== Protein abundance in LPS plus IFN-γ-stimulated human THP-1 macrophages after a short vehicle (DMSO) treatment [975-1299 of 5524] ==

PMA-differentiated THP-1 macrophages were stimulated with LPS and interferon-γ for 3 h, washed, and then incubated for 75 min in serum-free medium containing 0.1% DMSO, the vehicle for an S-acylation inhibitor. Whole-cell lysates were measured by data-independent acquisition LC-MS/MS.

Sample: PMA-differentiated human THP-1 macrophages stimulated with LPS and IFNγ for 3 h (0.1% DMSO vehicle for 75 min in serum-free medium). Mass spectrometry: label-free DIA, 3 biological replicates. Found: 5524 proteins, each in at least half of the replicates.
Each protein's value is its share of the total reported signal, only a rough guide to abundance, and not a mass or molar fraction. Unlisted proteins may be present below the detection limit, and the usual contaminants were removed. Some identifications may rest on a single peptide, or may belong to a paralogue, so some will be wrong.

975. RAB18 (Ras-related protein Rab-18) [Q9NP72]	0.014%
976. TNPO1 (Transportin-1) [Q92973]	0.014%
977. SLK (STE20-like serine/threonine-protein kinase) [Q9H2G2]	0.014%
978. RHOC (Rho-related GTP-binding protein RhoC) [P08134]	0.014%
979. MAGT1 (Dolichyl-diphosphooligosaccharide--protein glycosyltransferase subunit MAGT1) [Q9H0U3]	0.014%
980. STK26 (Serine/threonine-protein kinase 26) [Q9P289]	0.014%
981. RAE1 (mRNA export factor RAE1) [P78406]	0.014%
982. LETM1 (Mitochondrial proton/calcium exchanger protein) [O95202]	0.014%
983. PLOD1 (Procollagen-lysine,2-oxoglutarate 5-dioxygenase 1) [Q02809]	0.014%
984. SCPEP1 (Retinoid-inducible serine carboxypeptidase) [Q9HB40]	0.014%
985. GIGYF2 (GRB10-interacting GYF protein 2) [Q6Y7W6]	0.014%
986. NCSTN (Nicastrin) [Q92542]	0.014%
987. MCM2 (DNA replication licensing factor MCM2) [P49736]	0.013%
988. AP2A2 (AP-2 complex subunit alpha-2) [O94973]	0.013%
989. SUMO1P1 (Small ubiquitin-related modifier 5) [G2XKQ0]	0.013%
990. DOCK2 (Dedicator of cytokinesis protein 2) [Q92608]	0.013%
991. STK4 (Serine/threonine-protein kinase 4) [Q13043]	0.013%
992. PBDC1 (Protein PBDC1) [Q9BVG4]	0.013%
993. IGF2BP2 (Insulin-like growth factor 2 mRNA-binding protein 2) [Q9Y6M1]	0.013%
994. TRAF1 (TNF receptor-associated factor 1) [Q13077]	0.013%
995. NAGA (Alpha-N-acetylgalactosaminidase) [P17050]	0.013%
996. SRP72 (Signal recognition particle subunit SRP72) [O76094]	0.013%
997. CHMP5 (Charged multivesicular body protein 5) [Q9NZZ3]	0.013%
998. LYPLAL1 (Lysophospholipase-like protein 1) [Q5VWZ2]	0.013%
999. COX6C (Cytochrome c oxidase subunit 6C) [P09669]	0.013%
1000. PRKACA (cAMP-dependent protein kinase catalytic subunit alpha) [P17612]	0.013%
1001. ATP6V1H (V-type proton ATPase subunit H) [Q9UI12]	0.013%
1002. KPNA3 (Importin subunit alpha-4) [O00505]	0.013%
1003. LACTB (Serine beta-lactamase-like protein LACTB, mitochondrial) [P83111]	0.013%
1004. SACM1L (Phosphatidylinositol-3-phosphatase SAC1) [Q9NTJ5]	0.013%
1005. PRKAR1A (cAMP-dependent protein kinase type I-alpha regulatory subunit) [P10644]	0.013%
1006. ATP5PF (ATP synthase peripheral stalk subunit F6, mitochondrial) [P18859]	0.013%
1007. PSMD8 (26S proteasome non-ATPase regulatory subunit 8) [P48556]	0.013%
1008. CCL5 (C-C motif chemokine 5) [P13501]	0.013%
1009. IFI16 (Gamma-interferon-inducible protein 16) [Q16666]	0.013%
1010. CLINT1 (Clathrin interactor 1) [Q14677]	0.013%
1011. GORASP2 (Golgi reassembly-stacking protein 2) [Q9H8Y8]	0.013%
1012. RPS6KA1 (Ribosomal protein S6 kinase alpha-1) [Q15418]	0.013%
1013. LUC7L2 (Putative RNA-binding protein Luc7-like 2) [Q9Y383]	0.013%
1014. TTC1 (Tetratricopeptide repeat protein 1) [Q99614]	0.013%
1015. GBE1 (1,4-alpha-glucan-branching enzyme) [Q04446]	0.013%
1016. DDX19B (ATP-dependent RNA helicase DDX19B) [Q9UMR2]	0.013%
1017. TAOK3 (Serine/threonine-protein kinase TAO3) [Q9H2K8]	0.013%
1018. PNN (Pinin) [Q9H307]	0.013%
1019. DPM1 (Dolichol-phosphate mannosyltransferase subunit 1) [O60762]	0.013%
1020. GAA (Lysosomal alpha-glucosidase) [P10253]	0.013%
1021. FUBP3 (Far upstream element-binding protein 3) [Q96I24]	0.013%
1022. BZW2 (eIF5-mimic protein 1) [Q9Y6E2]	0.013%
1023. PICALM (Phosphatidylinositol-binding clathrin assembly protein) [Q13492]	0.013%
1024. IMPA1 (Inositol monophosphatase 1) [P29218]	0.013%
1025. TMEM126A (Transmembrane protein 126A) [Q9H061]	0.013%
1026. SRP68 (Signal recognition particle subunit SRP68) [Q9UHB9]	0.013%
1027. PSME3 (Proteasome activator complex subunit 3) [P61289]	0.013%
1028. MOB1B (MOB kinase activator 1B) [Q7L9L4]	0.013%
1029. PSIP1 (PC4 and SFRS1-interacting protein) [O75475]	0.013%
1030. SLC2A1 (Solute carrier family 2, facilitated glucose transporter member 1) [P11166]	0.013%
1031. DTYMK (Thymidylate kinase) [P23919]	0.013%
1032. NEDD8 (Ubiquitin-like protein NEDD8) [Q15843]	0.013%
1033. HDLBP (Vigilin) [Q00341]	0.013%
1034. GDI1 (Rab GDP dissociation inhibitor alpha) [P31150]	0.013%
1035. ERO1A (ERO1-like protein alpha) [Q96HE7]	0.013%
1036. EMC1 (ER membrane protein complex subunit 1) [Q8N766]	0.013%
1037. PGLS (6-phosphogluconolactonase) [O95336]	0.013%
1038. CISD1 (CDGSH iron-sulfur domain-containing protein 1) [Q9NZ45]	0.013%
1039. EVI2B (Protein EVI2B) [P34910]	0.013%
1040. PLGRKT (Plasminogen receptor (KT)) [Q9HBL7]	0.013%
1041. UCHL5 (Ubiquitin carboxyl-terminal hydrolase isozyme L5) [Q9Y5K5]	0.013%
1042. UPP1 (Uridine phosphorylase 1) [Q16831]	0.013%
1043. FAH (Fumarylacetoacetase) [P16930]	0.013%
1044. EIF3L (Eukaryotic translation initiation factor 3 subunit L) [Q9Y262]	0.013%
1045. HSPA14 (Heat shock 70 kDa protein 14) [Q0VDF9]	0.013%
1046. DNAJC3 (DnaJ homolog subfamily C member 3) [Q13217]	0.013%
1047. NFKB1 (Nuclear factor NF-kappa-B p105 subunit) [P19838]	0.013%
1048. MEN1 (Menin) [O00255]	0.013%
1049. EIF3E (Eukaryotic translation initiation factor 3 subunit E) [P60228]	0.012%
1050. SFXN1 (Sideroflexin-1) [Q9H9B4]	0.012%
1051. SLC25A10 (Mitochondrial dicarboxylate carrier) [Q9UBX3]	0.012%
1052. HNRNPH2 (Heterogeneous nuclear ribonucleoprotein H2) [P55795]	0.012%
1053. POR (NADPH--cytochrome P450 reductase) [P16435]	0.012%
1054. CERT1 (Ceramide transfer protein) [Q9Y5P4]	0.012%
1055. GFUS (GDP-L-fucose synthase) [Q13630]	0.012%
1056. SRSF9 (Serine/arginine-rich splicing factor 9) [Q13242]	0.012%
1057. RTCA (RNA 3'-terminal phosphate cyclase) [O00442]	0.012%
1058. IRGQ (Immunity-related GTPase family Q protein) [Q8WZA9]	0.012%
1059. RTRAF (RNA transcription, translation and transport factor protein) [Q9Y224]	0.012%
1060. FXR1 (RNA-binding protein FXR1) [P51114]	0.012%
1061. RPF2 (Ribosome production factor 2 homolog) [Q9H7B2]	0.012%
1062. PYCR2 (Pyrroline-5-carboxylate reductase 2) [Q96C36]	0.012%
1063. CAST (Calpastatin) [P20810]	0.012%
1064. MRPL18 (Large ribosomal subunit protein uL18m) [Q9H0U6]	0.012%
1065. ABI1 (Abl interactor 1) [Q8IZP0]	0.012%
1066. CKB (Creatine kinase B-type) [P12277]	0.012%
1067. SYK (Tyrosine-protein kinase SYK) [P43405]	0.012%
1068. TCIRG1 (V-type proton ATPase 116 kDa subunit a 3) [Q13488]	0.012%
1069. MBP (Myelin basic protein) [P02686]	0.012%
1070. SSR4 (Translocon-associated protein subunit delta) [P51571]	0.012%
1071. LMBRD2 (G-protein coupled receptor-associated protein LMBRD2) [Q68DH5]	0.012%
1072. HCFC1 (Host cell factor 1) [P51610]	0.012%
1073. CDK6 (Cyclin-dependent kinase 6) [Q00534]	0.012%
1074. ELMO2 (Engulfment and cell motility protein 2) [Q96JJ3]	0.012%
1075. CADM1 (Cell adhesion molecule 1) [Q9BY67]	0.012%
1076. MRPL39 (Large ribosomal subunit protein mL39) [Q9NYK5]	0.012%
1077. AMPD3 (AMP deaminase 3) [Q01432]	0.012%
1078. NHP2 (H/ACA ribonucleoprotein complex subunit 2) [Q9NX24]	0.012%
1079. METAP1 (Methionine aminopeptidase 1) [P53582]	0.012%
1080. CD99 (CD99 antigen) [P14209]	0.012%
1081. DDX3Y (ATP-dependent RNA helicase DDX3Y) [O15523]	0.012%
1082. CHORDC1 (Cysteine and histidine-rich domain-containing protein 1) [Q9UHD1]	0.012%
1083. SFXN3 (Sideroflexin-3) [Q9BWM7]	0.012%
1084. SLC2A5 (Solute carrier family 2, facilitated glucose transporter member 5) [P22732]	0.012%
1085. AP3B1 (AP-3 complex subunit beta-1) [O00203]	0.012%
1086. APEH (Acylamino-acid-releasing enzyme) [P13798]	0.012%
1087. VPS4A (Vacuolar protein sorting-associated protein 4A) [Q9UN37]	0.012%
1088. HDAC1 (Histone deacetylase 1) [Q13547]	0.012%
1089. EVL (Ena/VASP-like protein) [Q9UI08]	0.012%
1090. FKBP4 (Peptidyl-prolyl cis-trans isomerase FKBP4) [Q02790]	0.012%
1091. CBX1 (Chromobox protein homolog 1) [P83916]	0.012%
1092. EIF3C (Eukaryotic translation initiation factor 3 subunit C) [Q99613]	0.012%
1093. EIF3M (Eukaryotic translation initiation factor 3 subunit M) [Q7L2H7]	0.012%
1094. TMOD3 (Tropomodulin-3) [Q9NYL9]	0.012%
1095. PSMB10 (Proteasome subunit beta type-10) [P40306]	0.012%
1096. NIPSNAP1 (Protein NipSnap homolog 1) [Q9BPW8]	0.012%
1097. SGTA (Small glutamine-rich tetratricopeptide repeat-containing protein alpha) [O43765]	0.012%
1098. PGAM5 (Serine/threonine-protein phosphatase PGAM5, mitochondrial) [Q96HS1]	0.012%
1099. PURA (Transcriptional activator protein Pur-alpha) [Q00577]	0.012%
1100. ERAP1 (Endoplasmic reticulum aminopeptidase 1) [Q9NZ08]	0.012%
1101. SLAMF7 (SLAM family member 7) [Q9NQ25]	0.012%
1102. CISD2 (CDGSH iron-sulfur domain-containing protein 2) [Q8N5K1]	0.012%
1103. AP3D1 (AP-3 complex subunit delta-1) [O14617]	0.012%
1104. OPA1 (Dynamin-like GTPase OPA1, mitochondrial) [O60313]	0.012%
1105. SRSF10 (Serine/arginine-rich splicing factor 10) [O75494]	0.012%
1106. SNRPF (Small nuclear ribonucleoprotein F) [P62306]	0.012%
1107. COL6A1 (Collagen alpha-1(VI) chain) [P12109]	0.012%
1108. SNAP23 (Synaptosomal-associated protein 23) [O00161]	0.012%
1109. NUP107 (Nuclear pore complex protein Nup107) [P57740]	0.012%
1110. PRPF8 (Pre-mRNA-processing-splicing factor 8) [Q6P2Q9]	0.012%
1111. ACOD1 (Cis-aconitate decarboxylase) [A6NK06]	0.012%
1112. CHMP1B (Charged multivesicular body protein 1b) [Q7LBR1]	0.012%
1113. MAT2B (Methionine adenosyltransferase 2 subunit beta) [Q9NZL9]	0.012%
1114. NIBAN2 (Protein Niban 2) [Q96TA1]	0.011%
1115. PYGB (Glycogen phosphorylase, brain form) [P11216]	0.011%
1116. GAR1 (H/ACA ribonucleoprotein complex subunit 1) [Q9NY12]	0.011%
1117. DCK (Deoxycytidine kinase) [P27707]	0.011%
1118. DNAJA2 (DnaJ homolog subfamily A member 2) [O60884]	0.011%
1119. IDH3B (Isocitrate dehydrogenase [NAD] subunit beta, mitochondrial) [O43837]	0.011%
1120. ASS1 (Argininosuccinate synthase) [P00966]	0.011%
1121. CYFIP1 (Cytoplasmic FMR1-interacting protein 1) [Q7L576]	0.011%
1122. EIF5B (Eukaryotic translation initiation factor 5B) [O60841]	0.011%
1123. OTULINL (Inactive ubiquitin thioesterase OTULINL) [Q9NUU6]	0.011%
1124. PFDN1 (Prefoldin subunit 1) [O60925]	0.011%
1125. DUT (Deoxyuridine 5'-triphosphate nucleotidohydrolase, mitochondrial) [P33316]	0.011%
1126. WDSUB1 (WD repeat, SAM and U-box domain-containing protein 1) [Q8N9V3]	0.011%, found in 2 of 3
1127. AUP1 (Lipid droplet-regulating VLDL assembly factor AUP1) [Q9Y679]	0.011%
1128. RER1 (Protein RER1) [O15258]	0.011%
1129. KPNA6 (Importin subunit alpha-7) [O60684]	0.011%
1130. RRS1 (Ribosome biogenesis regulatory protein homolog) [Q15050]	0.011%
1131. NUMA1 (Nuclear mitotic apparatus protein 1) [Q14980]	0.011%
1132. EIF2A (Eukaryotic translation initiation factor 2A) [Q9BY44]	0.011%
1133. NCLN (BOS complex subunit NCLN) [Q969V3]	0.011%
1134. GFM1 (Elongation factor G, mitochondrial) [Q96RP9]	0.011%
1135. ABHD14B (Putative protein-lysine deacylase ABHD14B) [Q96IU4]	0.011%
1136. NDUFAB1 (Acyl carrier protein, mitochondrial) [O14561]	0.011%
1137. QARS1 (Glutamine--tRNA ligase) [P47897]	0.011%
1138. SAE1 (SUMO-activating enzyme subunit 1) [Q9UBE0]	0.011%
1139. MCM6 (DNA replication licensing factor MCM6) [Q14566]	0.011%
1140. PARP9 (Protein mono-ADP-ribosyltransferase PARP9) [Q8IXQ6]	0.011%
1141. SUPT16H (FACT complex subunit SPT16) [Q9Y5B9]	0.011%
1142. RAB7B (Ras-related protein Rab-7b) [Q96AH8]	0.011%
1143. EXOSC6 (Exosome complex component MTR3) [Q5RKV6]	0.011%
1144. DNAJC9 (DnaJ homolog subfamily C member 9) [Q8WXX5]	0.011%
1145. SAFB2 (Scaffold attachment factor B2) [Q14151]	0.011%
1146. DCTD (Deoxycytidylate deaminase) [P32321]	0.011%
1147. CD81 (CD81 antigen) [P60033]	0.011%
1148. CYB5A (Cytochrome b5) [P00167]	0.011%
1149. PMM2 (Phosphomannomutase 2) [O15305]	0.011%
1150. GSTM3 (Glutathione S-transferase Mu 3) [P21266]	0.011%
1151. BLMH (Bleomycin hydrolase) [Q13867]	0.011%
1152. PRKAR2A (cAMP-dependent protein kinase type II-alpha regulatory subunit) [P13861]	0.011%
1153. MMP9 (Matrix metalloproteinase-9) [P14780]	0.011%
1154. SH3BP1 (SH3 domain-binding protein 1) [Q9Y3L3]	0.011%
1155. COX20 (Cytochrome c oxidase assembly protein COX20, mitochondrial) [Q5RI15]	0.011%
1156. NIPSNAP2 (Protein NipSnap homolog 2) [O75323]	0.011%
1157. IFIT3 (Interferon-induced protein with tetratricopeptide repeats 3) [O14879]	0.011%
1158. STOM (Stomatin) [P27105]	0.011%
1159. CDC5L (Cell division cycle 5-like protein) [Q99459]	0.011%
1160. DUSP3 (Dual specificity protein phosphatase 3) [P51452]	0.011%
1161. TRMT10C (tRNA methyltransferase 10 homolog C) [Q7L0Y3]	0.011%
1162. GBA1 (Lysosomal acid glucosylceramidase) [P04062]	0.011%
1163. RPRD1B (Regulation of nuclear pre-mRNA domain-containing protein 1B) [Q9NQG5]	0.011%
1164. ARFGAP2 (ADP-ribosylation factor GTPase-activating protein 2) [Q8N6H7]	0.011%
1165. RCC1 (Regulator of chromosome condensation) [P18754]	0.011%
1166. ARID1A (AT-rich interactive domain-containing protein 1A) [O14497]	0.011%
1167. PTPN7 (Tyrosine-protein phosphatase non-receptor type 7) [P35236]	0.011%
1168. HNRNPLL (Heterogeneous nuclear ribonucleoprotein L-like) [Q8WVV9]	0.011%
1169. PPIL1 (Peptidyl-prolyl cis-trans isomerase-like 1) [Q9Y3C6]	0.011%
1170. OSBPL8 (Oxysterol-binding protein-related protein 8) [Q9BZF1]	0.011%
1171. PSAT1 (Phosphoserine aminotransferase) [Q9Y617]	0.011%
1172. MMP14 (Matrix metalloproteinase-14) [P50281]	0.011%
1173. CLTB (Clathrin light chain B) [P09497]	0.011%
1174. PHIP (PH-interacting protein) [Q8WWQ0]	0.011%
1175. SNX5 (Sorting nexin-5) [Q9Y5X3]	0.011%
1176. EIF1AD (Probable RNA-binding protein EIF1AD) [Q8N9N8]	0.011%
1177. OGDH (2-oxoglutarate dehydrogenase complex component E1) [Q02218]	0.011%
1178. TMT1B (Thiol S-methyltransferase TMT1B) [Q6UX53]	0.011%
1179. TERF2 (Telomeric repeat-binding factor 2) [Q15554]	0.011%
1180. G3BP2 (Ras GTPase-activating protein-binding protein 2) [Q9UN86]	0.011%
1181. PTMS (Parathymosin) [P20962]	0.011%
1182. PDHA1 (Pyruvate dehydrogenase E1 component subunit alpha, somatic form, mitochondrial) [P08559]	0.011%
1183. ACAD9 (Complex I assembly factor ACAD9, mitochondrial) [Q9H845]	0.011%
1184. UFL1 (E3 UFM1-protein ligase 1) [O94874]	0.011%
1185. MVP (Major vault protein) [Q14764]	0.011%
1186. CST3 (Cystatin-C) [P01034]	0.011%
1187. BRIX1 (Ribosome biogenesis protein BRX1 homolog) [Q8TDN6]	0.011%
1188. APOOL (MICOS complex subunit MIC27) [Q6UXV4]	0.01%
1189. ME1 (NADP-dependent malic enzyme) [P48163]	0.01%
1190. GTF2H1 (General transcription factor IIH subunit 1) [P32780]	0.01%
1191. SERPINB8 (Serpin B8) [P50452]	0.01%
1192. DDX46 (Probable ATP-dependent RNA helicase DDX46) [Q7L014]	0.01%
1193. HAT1 (Histone acetyltransferase type B catalytic subunit) [O14929]	0.01%
1194. RMDN1 (Regulator of microtubule dynamics protein 1) [Q96DB5]	0.01%
1195. ARMT1 (Damage-control phosphatase ARMT1) [Q9H993]	0.01%
1196. RAB3GAP2 (Rab3 GTPase-activating protein non-catalytic subunit) [Q9H2M9]	0.01%
1197. TOMM34 (Mitochondrial import receptor subunit TOM34) [Q15785]	0.01%
1198. EMC7 (Endoplasmic reticulum membrane protein complex subunit 7) [Q9NPA0]	0.01%
1199. DLAT (Dihydrolipoyllysine-residue acetyltransferase component of pyruvate dehydrogenase complex, mitochondrial) [P10515]	0.01%
1200. MTMR9 (Myotubularin-related protein 9) [Q96QG7]	0.01%
1201. KIF5B (Kinesin-1 heavy chain) [P33176]	0.01%
1202. OS9 (Protein OS-9) [Q13438]	0.01%
1203. ACAA2 (3-ketoacyl-CoA thiolase, mitochondrial) [P42765]	0.01%
1204. PRPF4 (U4/U6 small nuclear ribonucleoprotein Prp4) [O43172]	0.01%
1205. GET3 (ATPase GET3) [O43681]	0.01%
1206. BAX (Apoptosis regulator BAX) [Q07812]	0.01%
1207. PECAM1 (Platelet endothelial cell adhesion molecule) [P16284]	0.01%
1208. IDI1 (Isopentenyl-diphosphate Delta-isomerase 1) [Q13907]	0.01%
1209. RAB32 (Ras-related protein Rab-32) [Q13637]	0.01%
1210. NRGN (Neurogranin) [Q92686]	0.01%
1211. CRKL (Crk-like protein) [P46109]	0.01%
1212. GGH (Gamma-glutamyl hydrolase) [Q92820]	0.01%
1213. DOCK10 (Dedicator of cytokinesis protein 10) [Q96BY6]	0.01%
1214. MRTO4 (mRNA turnover protein 4 homolog) [Q9UKD2]	0.01%
1215. NUDT5 (ADP-sugar pyrophosphatase) [Q9UKK9]	0.01%
1216. STXBP3 (Syntaxin-binding protein 3) [O00186]	0.01%
1217. DDRGK1 (DDRGK domain-containing protein 1) [Q96HY6]	0.01%
1218. HSDL2 (Hydroxysteroid dehydrogenase-like protein 2) [Q6YN16]	0.01%
1219. PGRMC2 (Membrane-associated progesterone receptor component 2) [O15173]	0.01%
1220. VPS26A (Vacuolar protein sorting-associated protein 26A) [O75436]	0.01%
1221. VAV1 (Proto-oncogene vav) [P15498]	0.01%
1222. NDUFA13 (NADH dehydrogenase [ubiquinone] 1 alpha subcomplex subunit 13) [Q9P0J0]	0.01%
1223. ACTL6A (Actin-like protein 6A) [O96019]	0.01%
1224. NDUFA8 (NADH dehydrogenase [ubiquinone] 1 alpha subcomplex subunit 8) [P51970]	0.01%
1225. CPSF7 (Cleavage and polyadenylation specificity factor subunit 7) [Q8N684]	0.01%
1226. PPP1CC (Serine/threonine-protein phosphatase PP1-gamma catalytic subunit) [P36873]	0.01%
1227. ATG3 (Ubiquitin-like-conjugating enzyme ATG3) [Q9NT62]	0.01%
1228. SIRPA (Tyrosine-protein phosphatase non-receptor type substrate 1) [P78324]	0.01%
1229. NUP210 (Nuclear pore membrane glycoprotein 210) [Q8TEM1]	0.01%
1230. CAPN1 (Calpain-1 catalytic subunit) [P07384]	0.01%
1231. GMFB (Glia maturation factor beta) [P60983]	0.0099%
1232. ACOT1 (Acyl-coenzyme A thioesterase 1) [Q86TX2]	0.0099%
1233. CPM (Carboxypeptidase M) [P14384]	0.0099%
1234. NAIP (Baculoviral IAP repeat-containing protein 1) [Q13075]	0.0099%
1235. C5AR1 (C5a anaphylatoxin chemotactic receptor 1) [P21730]	0.0099%
1236. BAP1 (Ubiquitin carboxyl-terminal hydrolase BAP1) [Q92560]	0.0099%
1237. SMARCE1 (SWI/SNF-related matrix-associated actin-dependent regulator of chromatin subfamily E member 1) [Q969G3]	0.0099%
1238. HIBADH (3-hydroxyisobutyrate dehydrogenase, mitochondrial) [P31937]	0.0099%
1239. NPTN (Neuroplastin) [Q9Y639]	0.0099%
1240. ABHD12 (Lysophosphatidylserine lipase ABHD12) [Q8N2K0]	0.0098%
1241. SEC16A (Protein transport protein Sec16A) [O15027]	0.0098%
1242. TMX3 (Protein disulfide-isomerase TMX3) [Q96JJ7]	0.0098%
1243. ARHGAP18 (Rho GTPase-activating protein 18) [Q8N392]	0.0098%
1244. CD40 (Tumor necrosis factor receptor superfamily member 5) [P25942]	0.0098%
1245. CASP1 (Caspase-1) [P29466]	0.0098%
1246. JPT1 (Jupiter microtubule associated homolog 1) [Q9UK76]	0.0098%
1247. NDRG1 (Protein NDRG1) [Q92597]	0.0098%
1248. UQCC2 (Ubiquinol-cytochrome c reductase complex assembly factor 2) [Q9BRT2]	0.0098%
1249. DNAJC5 (DnaJ homolog subfamily C member 5) [Q9H3Z4]	0.0098%
1250. EIF2AK2 (Interferon-induced, double-stranded RNA-activated protein kinase) [P19525]	0.0098%
1251. AK3 (GTP:AMP phosphotransferase AK3, mitochondrial) [Q9UIJ7]	0.0098%
1252. IFI30 (Gamma-interferon-inducible lysosomal thiol reductase) [P13284]	0.0098%
1253. GLYR1 (Cytokine-like nuclear factor N-PAC) [Q49A26]	0.0098%
1254. TMEM109 (Voltage-gated monoatomic cation channel TMEM109) [Q9BVC6]	0.0098%
1255. ARHGEF1 (Rho guanine nucleotide exchange factor 1) [Q92888]	0.0098%
1256. UBA7 (Ubiquitin-like modifier-activating enzyme 7) [P41226]	0.0097%
1257. PFDN6 (Prefoldin subunit 6) [O15212]	0.0097%
1258. SCRIB (Protein scribble homolog) [Q14160]	0.0097%
1259. STX4 (Syntaxin-4) [Q12846]	0.0097%
1260. CTSC (Dipeptidyl peptidase 1) [P53634]	0.0097%
1261. CLPX (ATP-dependent clpX-like chaperone, mitochondrial) [O76031]	0.0097%
1262. MBOAT7 (Membrane-bound acylglycerophosphatidylinositol O-acyltransferase MBOAT7) [Q96N66]	0.0097%
1263. ARHGEF6 (Rho guanine nucleotide exchange factor 6) [Q15052]	0.0097%
1264. PDLIM7 (PDZ and LIM domain protein 7) [Q9NR12]	0.0097%
1265. LACTB2 (Endoribonuclease LACTB2) [Q53H82]	0.0096%
1266. INF2 (Inverted formin-2) [Q27J81]	0.0096%
1267. ATAD3B (ATPase family AAA domain-containing protein 3B) [Q5T9A4]	0.0096%
1268. SNW1 (SNW domain-containing protein 1) [Q13573]	0.0096%
1269. USP15 (Ubiquitin carboxyl-terminal hydrolase 15) [Q9Y4E8]	0.0096%
1270. GMPS (GMP synthase [glutamine-hydrolyzing]) [P49915]	0.0096%
1271. FAF2 (FAS-associated factor 2) [Q96CS3]	0.0096%
1272. TPP2 (Tripeptidyl-peptidase 2) [P29144]	0.0096%
1273. SMARCA5 (SWI/SNF-related matrix-associated actin-dependent regulator of chromatin subfamily A member 5) [O60264]	0.0096%
1274. GCDH (Glutaryl-CoA dehydrogenase, mitochondrial) [Q92947]	0.0096%
1275. FLII (Protein flightless-1 homolog) [Q13045]	0.0096%
1276. AFAP1 (Actin filament-associated protein 1) [Q8N556]	0.0096%
1277. ARRB1 (Beta-arrestin-1) [P49407]	0.0096%
1278. TNFAIP8 (Tumor necrosis factor alpha-induced protein 8) [O95379]	0.0096%
1279. MICAL1 ([F-actin]-monooxygenase MICAL1) [Q8TDZ2]	0.0095%
1280. FKBP5 (Peptidyl-prolyl cis-trans isomerase FKBP5) [Q13451]	0.0095%
1281. ALOX5 (Polyunsaturated fatty acid 5-lipoxygenase) [P09917]	0.0095%
1282. PCYOX1L (Prenylcysteine oxidase 1-like) [Q8NBM8]	0.0095%
1283. GBP2 (Guanylate-binding protein 2) [P32456]	0.0095%
1284. SWAP70 (Switch-associated protein 70) [Q9UH65]	0.0095%
1285. NCF4 (Neutrophil cytosol factor 4) [Q15080]	0.0095%
1286. CYB5R1 (NADH-cytochrome b5 reductase 1) [Q9UHQ9]	0.0095%
1287. CPNE3 (Copine-3) [O75131]	0.0095%
1288. ACAT2 (Acetyl-CoA acetyltransferase, cytosolic) [Q9BWD1]	0.0095%
1289. TIMM13 (Mitochondrial import inner membrane translocase subunit Tim13) [Q9Y5L4]	0.0095%
1290. ATAD3A (ATPase family AAA domain-containing protein 3A) [Q9NVI7]	0.0095%
1291. BOLA2 (BolA-like protein 2) [Q9H3K6]	0.0095%
1292. MSRA (Mitochondrial peptide methionine sulfoxide reductase) [Q9UJ68]	0.0095%
1293. ATP6V1D (V-type proton ATPase subunit D) [Q9Y5K8]	0.0095%
1294. PNPO (Pyridoxine-5'-phosphate oxidase) [Q9NVS9]	0.0095%
1295. NUP62 (Nuclear pore glycoprotein p62) [P37198]	0.0095%
1296. ACOT7 (Cytosolic acyl coenzyme A thioester hydrolase) [O00154]	0.0095%
1297. CD58 (Lymphocyte function-associated antigen 3) [P19256]	0.0095%
1298. C11orf98 (Uncharacterized protein C11orf98) [E9PRG8]	0.0095%
1299. GFPT1 (Glutamine--fructose-6-phosphate aminotransferase [isomerizing] 1) [Q06210]	0.0095%